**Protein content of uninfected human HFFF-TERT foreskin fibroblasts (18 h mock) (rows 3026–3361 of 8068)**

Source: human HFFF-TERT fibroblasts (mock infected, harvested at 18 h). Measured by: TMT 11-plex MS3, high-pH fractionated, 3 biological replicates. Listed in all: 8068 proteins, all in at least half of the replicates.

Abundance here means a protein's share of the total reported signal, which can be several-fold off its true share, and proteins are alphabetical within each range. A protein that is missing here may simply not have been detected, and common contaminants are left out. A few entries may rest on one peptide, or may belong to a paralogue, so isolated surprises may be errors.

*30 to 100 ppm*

| gene | protein name |
| --- | --- |
| ABCC4 | ATP-binding cassette sub-family C member 4 |
| ABRAXAS2 | BRISC complex subunit Abraxas 2 |
| ACOX3 | Peroxisomal acyl-coenzyme A oxidase 3 |
| ACP1 | Low molecular weight phosphotyrosine protein phosphatase |
| ACSF2 | Medium-chain acyl-CoA ligase ACSF2, mitochondrial |
| AFF4 | AF4/FMR2 family member 4 |
| ALDH3A2 | Aldehyde dehydrogenase family 3 member A2 |
| ALG1 | Chitobiosyldiphosphodolichol beta-mannosyltransferase |
| ALG5 | Dolichyl-phosphate beta-glucosyltransferase |
| ANAPC1 | Anaphase-promoting complex subunit 1 |
| ANAPC7 | Anaphase-promoting complex subunit 7 |
| ANKRD28 | Serine/threonine-protein phosphatase 6 regulatory ankyrin repeat subunit A |
| ANKRD44 | Serine/threonine-protein phosphatase 6 regulatory ankyrin repeat subunit B |
| APLP2 | Amyloid beta precursor like protein 2 |
| ARHGAP24 | Rho GTPase-activating protein 24 |
| ARHGEF40 | Rho guanine nucleotide exchange factor 40 |
| ARK2N | Protein ARK2N |
| ARL1 | ADP-ribosylation factor-like protein 1 |
| ARMCX1 | Armadillo repeat-containing X-linked protein 1 |
| ATF1 | Cyclic AMP-dependent transcription factor ATF-1 |
| ATG2B | Autophagy-related protein 2 homolog B |
| ATP12A | Potassium-transporting ATPase alpha chain 2 |
| ATP6V0D1 | V-type proton ATPase subunit d 1 |
| ATP6V1F | V-type proton ATPase subunit F |
| AXL | Tyrosine-protein kinase receptor UFO |
| BAIAP2L1 | BAR/IMD domain-containing adapter protein 2-like 1 |
| BCAM | Basal cell adhesion molecule |
| BCAT2 | Branched-chain-amino-acid aminotransferase, mitochondrial |
| BGN | Biglycan |
| BICD1 | Protein bicaudal D homolog 1 |
| BPGM | Bisphosphoglycerate mutase |
| BRD2 | Bromodomain-containing protein 2 |
| BRD8 | Bromodomain-containing protein 8 |
| BTAF1 | TATA-binding protein-associated factor 172 |
| C11orf54 | Ester hydrolase C11orf54 |
| C11orf68 | UPF0696 protein C11orf68 |
| C12orf57 | Protein C10 |
| C1orf52 | UPF0690 protein C1orf52 |
| C9orf78 | Splicing factor C9orf78 |
| CAPN5 | Calpain-5 |
| CASP1 | Caspase-1 |
| CBFB | Core-binding factor subunit beta |
| CCDC43 | Coiled-coil domain-containing protein 43 |
| CCDC50 | Coiled-coil domain-containing protein 50 |
| CCDC9 | Coiled-coil domain-containing protein 9 |
| CCDC9B | Coiled-coil domain-containing protein 9B |
| CCZ1B | Vacuolar fusion protein CCZ1 homolog B |
| CD55 | Complement decay-accelerating factor |
| CD59 | CD59 glycoprotein |
| CD9 | CD9 antigen |
| CDC42EP1 | Cdc42 effector protein 1 |
| CDK5RAP2 | CDK5 regulatory subunit-associated protein 2 |
| CDYL | Chromodomain Y-like protein |
| CETN2 | Centrin-2 |
| CGGBP1 | CGG triplet repeat-binding protein 1 |
| CHAF1B | Chromatin assembly factor 1 subunit B |
| CHD2 | Chromodomain-helicase-DNA-binding protein 2 |
| CHM | Rab proteins geranylgeranyltransferase component A 1 |
| CHML | Rab proteins geranylgeranyltransferase component A 2 |
| CLEC16A | Protein CLEC16A |
| CLMP | CXADR-like membrane protein |
| CLPP | ATP-dependent Clp protease proteolytic subunit, mitochondrial |
| CNPY3 | Protein canopy homolog 3 |
| CNRIP1 | CB1 cannabinoid receptor-interacting protein 1 |
| COMMD9 | COMM domain-containing protein 9 |
| COPS8 | COP9 signalosome complex subunit 8 |
| COX5A | Cytochrome c oxidase subunit 5A, mitochondrial |
| CPSF3 | Cleavage and polyadenylation specificity factor subunit 3 |
| CRELD1 | Protein disulfide isomerase CRELD1 |
| CSNK1A1 | Casein kinase I isoform alpha |
| CSTF2 | Cleavage stimulation factor subunit 2 |
| CTSZ | Cathepsin Z |
| CXCL12 | Stromal cell-derived factor 1 |
| DBR1 | Lariat debranching enzyme |
| DCPS | m7GpppX diphosphatase |
| DCUN1D3 | DCN1-like protein 3 |
| DDX20 | Probable ATP-dependent RNA helicase DDX20 |
| DDX3Y | ATP-dependent RNA helicase DDX3Y |
| DDX41 | Probable ATP-dependent RNA helicase DDX41 |
| DNPEP | Aspartyl aminopeptidase |
| EFR3A | Protein EFR3 homolog A |
| EIF4ENIF1 | Eukaryotic translation initiation factor 4E transporter |
| EML1 | Echinoderm microtubule-associated protein-like 1 |
| ENDOD1 | Endonuclease domain-containing 1 protein |
| ENY2 | Transcription and mRNA export factor ENY2 |
| EOGT | EGF domain-specific O-linked N-acetylglucosamine transferase |
| EP300 | Histone acetyltransferase p300 |
| EP400 | E1A-binding protein p400 |
| EPM2AIP1 | EPM2A-interacting protein 1 |
| EPN1 | Epsin-1 |
| EXOSC1 | Exosome complex component CSL4 |
| FGF2 | Fibroblast growth factor 2 |
| FKBP1A | Peptidyl-prolyl cis-trans isomerase FKBP1A |
| FKBP2 | Peptidyl-prolyl cis-trans isomerase FKBP2 |
| FOCAD | Focadhesin |
| FRG1 | Protein FRG1 |
| FRMD6 | FERM domain-containing protein 6 |
| GABPA | GA-binding protein alpha chain |
| GALK2 | N-acetylgalactosamine kinase |
| GFUS | GDP-L-fucose synthase |
| GGCT | Gamma-glutamylcyclotransferase |
| GLT8D1 | Glycosyltransferase 8 domain-containing protein 1 |
| GMFB | Glia maturation factor beta |
| GNA11 | Guanine nucleotide-binding protein subunit alpha-11 |
| GNL3L | Guanine nucleotide-binding protein-like 3-like protein |
| GNPNAT1 | Glucosamine 6-phosphate N-acetyltransferase |
| GOLM1 | Golgi membrane protein 1 |
| GOLM2 | Protein GOLM2 |
| GPX7 | Glutathione peroxidase 7 |
| GRAMD2B | GRAM domain-containing protein 2B |
| GTF2E2 | Transcription initiation factor IIE subunit beta |
| GYG1 | Glycogenin-1 |
| H1-1 | Histone H1.1 |
| HACD3 | Very-long-chain (3R)-3-hydroxyacyl-CoA dehydratase 3 |
| HDAC7 | Histone deacetylase 7 |
| HEATR5A | HEAT repeat-containing protein 5A |
| HECTD3 | E3 ubiquitin-protein ligase HECTD3 |
| HMGCL | Hydroxymethylglutaryl-CoA lyase, mitochondrial |
| HMGN3 | High mobility group nucleosome-binding domain-containing protein 3 |
| HPF1 | Histone PARylation factor 1 |
| HRAS | GTPase HRas |
| HS1BP3 | HCLS1-binding protein 3 |
| HSD17B11 | Estradiol 17-beta-dehydrogenase 11 |
| IAH1 | Isoamyl acetate-hydrolyzing esterase 1 homolog |
| IFT27 | Intraflagellar transport protein 27 homolog |
| INPP4B | Inositol polyphosphate 4-phosphatase type II |
| IRAG1 | Inositol 1,4,5-triphosphate receptor associated 1 |
| IRAK4 | Interleukin-1 receptor-associated kinase 4 |
| IRF2BP1 | Interferon regulatory factor 2-binding protein 1 |
| IRGQ | Immunity-related GTPase family Q protein |
| ISY1 | Pre-mRNA-splicing factor ISY1 homolog |
| JAG1 | Protein jagged-1 |
| KANK1 | KN motif and ankyrin repeat domain-containing protein 1 |
| KIF7 | Kinesin-like protein KIF7 |
| KNOP1 | Lysine-rich nucleolar protein 1 |
| LAMTOR1 | Ragulator complex protein LAMTOR1 |
| LANCL2 | LanC-like protein 2 |
| LARS2 | Leucine--tRNA ligase, mitochondrial |
| LBR | Delta(14)-sterol reductase LBR |
| LSM1 | U6 snRNA-associated Sm-like protein LSm1 |
| LSS | Lanosterol synthase |
| MADD | MAP kinase-activating death domain protein |
| MAGED1 | Melanoma-associated antigen D1 |
| MAN2B1 | Lysosomal alpha-mannosidase |
| MAPRE3 | Microtubule-associated protein RP/EB family member 3 |
| MASP1 | Mannan-binding lectin serine protease 1 |
| MCCC2 | Methylcrotonoyl-CoA carboxylase beta chain, mitochondrial |
| MCFD2 | Multiple coagulation factor deficiency protein 2 |
| MED16 | Mediator of RNA polymerase II transcription subunit 16 |
| MEMO1 | Protein MEMO1 |
| MIDEAS | Mitotic deacetylase-associated SANT domain protein |
| MIOS | GATOR2 complex protein MIOS |
| MIX23 | Protein MIX23 |
| MOCOS | Molybdenum cofactor sulfurase |
| MOSPD2 | Motile sperm domain-containing protein 2 |
| MPHOSPH8 | M-phase phosphoprotein 8 |
| MRPL3 | Large ribosomal subunit protein uL3m |
| MRPL40 | Large ribosomal subunit protein mL40 |
| MRPL9 | Large ribosomal subunit protein bL9m |
| MRPS35 | Small ribosomal subunit protein mS35 |
| MRPS9 | Small ribosomal subunit protein uS9m |
| MT-CO2 | Cytochrome c oxidase subunit 2 |
| MTCH2 | Mitochondrial carrier homolog 2 |
| MTHFS | 5-formyltetrahydrofolate cyclo-ligase |
| MTX1 | Metaxin-1 |
| MYG1 | MYG1 exonuclease |
| NAGA | Alpha-N-acetylgalactosaminidase |
| NAV2 | Neuron navigator 2 |
| NCAPD3 | Condensin-2 complex subunit D3 |
| NCK1 | SH2/SH3 adapter protein NCK1 |
| NCK2 | Cytoplasmic protein NCK2 |
| NCOA5 | Nuclear receptor coactivator 5 |
| NDC1 | Nucleoporin NDC1 |
| NDUFB11 | NADH dehydrogenase [ubiquinone] 1 beta subcomplex subunit 11, mitochondrial |
| NDUFS7 | NADH dehydrogenase [ubiquinone] iron-sulfur protein 7, mitochondrial |
| NEFH | Neurofilament heavy polypeptide |
| NEK1 | Serine/threonine-protein kinase Nek1 |
| NELFE | Negative elongation factor E |
| NKTR | NK-tumor recognition protein |
| NMI | N-myc-interactor |
| NOL8 | Nucleolar protein 8 |
| NSA2 | Ribosome biogenesis protein NSA2 homolog |
| NTAN1 | Protein N-terminal asparagine amidohydrolase |
| NUP35 | Nucleoporin NUP35 |
| NUP62 | Nuclear pore glycoprotein p62 |
| OAS3 | 2'-5'-oligoadenylate synthase 3 |
| OSBPL11 | Oxysterol-binding protein-related protein 11 |
| OSBPL9 | Oxysterol-binding protein-related protein 9 |
| OSTF1 | Osteoclast-stimulating factor 1 |
| PCDH18 | Protocadherin-18 |
| PCYT2 | Ethanolamine-phosphate cytidylyltransferase |
| PDCD10 | Programmed cell death protein 10 |
| PDE1C | Dual specificity calcium/calmodulin-dependent 3',5'-cyclic nucleotide phosphodiesterase 1C |
| PDP1 | [Pyruvate dehydrogenase [acetyl-transferring]]-phosphatase 1, mitochondrial |
| PELP1 | Proline-, glutamic acid- and leucine-rich protein 1 |
| PHKB | Phosphorylase b kinase regulatory subunit beta |
| PIGK | GPI-anchor transamidase |
| PIK3R1 | Phosphatidylinositol 3-kinase regulatory subunit alpha |
| PIN4 | Peptidyl-prolyl cis-trans isomerase NIMA-interacting 4 |
| PIP5K1A | Phosphatidylinositol 4-phosphate 5-kinase type-1 alpha |
| PKLR | Pyruvate kinase PKLR |
| PLEKHA2 | Pleckstrin homology domain-containing family A member 2 |
| PLEKHA5 | Pleckstrin homology domain-containing family A member 5 |
| PLXND1 | Plexin-D1 |
| POGLUT1 | Protein O-glucosyltransferase 1 |
| POLR2C | DNA-directed RNA polymerase II subunit RPB3 |
| POLR3A | DNA-directed RNA polymerase III subunit RPC1 |
| PON2 | Serum paraoxonase/arylesterase 2 |
| PPAT | Amidophosphoribosyltransferase |
| PPHLN1 | Periphilin-1 |
| PPIC | Peptidyl-prolyl cis-trans isomerase C |
| PPIG | Peptidyl-prolyl cis-trans isomerase G |
| PPIH | Peptidyl-prolyl cis-trans isomerase H |
| PPIL4 | Peptidyl-prolyl cis-trans isomerase-like 4 |
| PPP2R3A | Serine/threonine-protein phosphatase 2A regulatory subunit B'' subunit alpha |
| PPP6R1 | Serine/threonine-protein phosphatase 6 regulatory subunit 1 |
| PRAG1 | Inactive tyrosine-protein kinase PRAG1 |
| PRC1 | Protein regulator of cytokinesis 1 |
| PRPF38B | Pre-mRNA-splicing factor 38B |
| PRPSAP2 | Phosphoribosyl pyrophosphate synthase-associated protein 2 |
| PSPH | Phosphoserine phosphatase |
| PTGES2 | Prostaglandin E synthase 2 |
| PTN | Pleiotrophin |
| RAB12 | Ras-related protein Rab-12 |
| RAB13 | Ras-related protein Rab-13 |
| RAB15 | Ras-related protein Rab-15 |
| RAB31 | Ras-related protein Rab-31 |
| RAB3B | Ras-related protein Rab-3B |
| RABGAP1L | Rab GTPase-activating protein 1-like |
| RABGGTA | Geranylgeranyl transferase type-2 subunit alpha |
| RALA | Ras-related protein Ral-A |
| RAPGEF6 | Rap guanine nucleotide exchange factor 6 |
| RARS2 | Probable arginine--tRNA ligase, mitochondrial |
| RASAL2 | Ras GTPase-activating protein nGAP |
| RBFOX2 | RNA binding protein fox-1 homolog 2 |
| RBM12 | RNA-binding protein 12 |
| RBM15 | RNA-binding protein 15 |
| RBMS3 | RNA-binding motif, single-stranded-interacting protein 3 |
| RBPMS | RNA-binding protein with multiple splicing |
| RCOR1 | REST corepressor 1 |
| RILPL1 | RILP-like protein 1 |
| RIN1 | Ras and Rab interactor 1 |
| RIPK2 | Receptor-interacting serine/threonine-protein kinase 2 |
| RNF113A | E3 ubiquitin-protein ligase RNF113A |
| RNF31 | E3 ubiquitin-protein ligase RNF31 |
| RP2 | Protein XRP2 |
| RPL36 | Large ribosomal subunit protein eL36 |
| RPP30 | Ribonuclease P protein subunit p30 |
| RPRD1B | Regulation of nuclear pre-mRNA domain-containing protein 1B |
| RPS27A | Ubiquitin-ribosomal protein eS31 fusion protein |
| RRP15 | RRP15-like protein |
| SAR1A | Small COPII coat GTPase SAR1A |
| SCCPDH | Saccharopine dehydrogenase-like oxidoreductase |
| SDCBP | Syntenin-1 |
| SEC11A | Signal peptidase complex catalytic subunit SEC11A |
| SEC14L1 | SEC14-like protein 1 |
| SEC24A | Protein transport protein Sec24A |
| SEPHS1 | Selenide, water dikinase 1 |
| SETDB1 | Histone-lysine N-methyltransferase SETDB1 |
| SHCBP1 | SHC SH2 domain-binding protein 1 |
| SIPA1 | Signal-induced proliferation-associated protein 1 |
| SIRPA | Tyrosine-protein phosphatase non-receptor type substrate 1 |
| SKIC8 | Superkiller complex protein 8 |
| SLC12A4 | Solute carrier family 12 member 4 |
| SLC25A31 | ADP/ATP translocase 4 |
| SLC4A2 | Anion exchange protein 2 |
| SLU7 | Pre-mRNA-splicing factor SLU7 |
| SMAD2 | Mothers against decapentaplegic homolog 2 |
| SMARCA2 | SWI/SNF-related matrix-associated actin-dependent regulator of chromatin subfamily A member 2 |
| SMC5 | Structural maintenance of chromosomes protein 5 |
| SMU1 | WD40 repeat-containing protein SMU1 |
| SNRNP27 | U4/U6.U5 small nuclear ribonucleoprotein 27 kDa protein |
| SNX29 | Sorting nexin-29 |
| SNX33 | Sorting nexin-33 |
| SNX7 | Sorting nexin-7 |
| SPIN1 | Spindlin-1 |
| SPR | Sepiapterin reductase |
| SRCAP | Helicase SRCAP |
| SRR | Serine racemase |
| SRSF6 | Serine/arginine-rich splicing factor 6 |
| SSH1 | Protein phosphatase Slingshot homolog 1 |
| STAU2 | Double-stranded RNA-binding protein Staufen homolog 2 |
| STK38L | Serine/threonine-protein kinase 38-like |
| STX12 | Syntaxin-12 |
| STX4 | Syntaxin-4 |
| SUMO1 | Small ubiquitin-related modifier 1 |
| SUPV3L1 | ATP-dependent RNA helicase SUPV3L1, mitochondrial |
| TANC2 | Protein TANC2 |
| TAOK2 | Serine/threonine-protein kinase TAO2 |
| TAP1 | Antigen peptide transporter 1 |
| TBC1D13 | TBC1 domain family member 13 |
| TCAF1 | TRPM8 channel-associated factor 1 |
| TCEAL4 | Transcription elongation factor A protein-like 4 |
| TCF25 | Ribosome quality control complex subunit TCF25 |
| TDP1 | Tyrosyl-DNA phosphodiesterase 1 |
| TFIP11 | Tuftelin-interacting protein 11 |
| THOC3 | THO complex subunit 3 |
| TKFC | Triokinase/FMN cyclase |
| TM9SF4 | Transmembrane 9 superfamily member 4 |
| TMA7 | Translation machinery-associated protein 7 |
| TNPO3 | Transportin-3 |
| TNRC6A | Trinucleotide repeat-containing gene 6A protein |
| TOM1 | Target of Myb1 membrane trafficking protein |
| TP53I3 | Quinone oxidoreductase PIG3 |
| TRAPPC12 | Trafficking protein particle complex subunit 12 |
| TRIM47 | E3 ubiquitin-protein ligase TRIM47 |
| TRIM5 | Tripartite motif-containing protein 5 |
| TRIR | Telomerase RNA component interacting RNase |
| TRMT1L | tRNA (guanine(27)-N(2))-dimethyltransferase |
| TTC27 | Tetratricopeptide repeat protein 27 |
| TTC28 | Tetratricopeptide repeat protein 28 |
| TTC39C | Tetratricopeptide repeat protein 39C |
| TTK | Dual specificity protein kinase TTK |
| TWSG1 | Twisted gastrulation protein homolog 1 |
| UBE2C | Ubiquitin-conjugating enzyme E2 C |
| UBE2H | Ubiquitin-conjugating enzyme E2 H |
| UFC1 | Ubiquitin-fold modifier-conjugating enzyme 1 |
| UQCRFS1 | Cytochrome b-c1 complex subunit Rieske, mitochondrial |
| UQCRH | Cytochrome b-c1 complex subunit 6, mitochondrial |
| USP34 | Ubiquitin carboxyl-terminal hydrolase 34 |
| UTP3 | Something about silencing protein 10 |
| VPS37A | Vacuolar protein sorting-associated protein 37A |
| VPS41 | Vacuolar protein sorting-associated protein 41 homolog |
| VPS52 | Vacuolar protein sorting-associated protein 52 homolog |
| WAC | WW domain-containing adapter protein with coiled-coil |
| WDR26 | WD repeat-containing protein 26 |
| WDR33 | pre-mRNA 3' end processing protein WDR33 |
| WDR75 | WD repeat-containing protein 75 |
| WNT5B | Protein Wnt-5b |
| XPC | DNA repair protein complementing XP-C cells |
| YJU2 | Splicing factor YJU2 |
| YTHDC1 | YTH domain-containing protein 1 |
| ZEB1 | Zinc finger E-box-binding homeobox 1 |
| ZMYM3 | Zinc finger MYM-type protein 3 |
| ZNF281 | Zinc finger protein 281 |
| ZNF318 | Zinc finger protein 318 |